Title: Cricetulus griseus Eukaryotic translation initiation factor 3 subunit M (Eif3m)

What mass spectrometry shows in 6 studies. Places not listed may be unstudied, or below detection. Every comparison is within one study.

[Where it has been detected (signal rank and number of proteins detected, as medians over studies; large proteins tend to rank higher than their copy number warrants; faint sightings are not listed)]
  V79 cells; #270 of 2200 (1 study)
  CHO-K1 cells; #890 of 3700 (4 studies, 250 to 1600)
  CHO-K1GS cells; #1100 of 4700 (1 study)
  CHO cells; #630 of 1200 (1 study)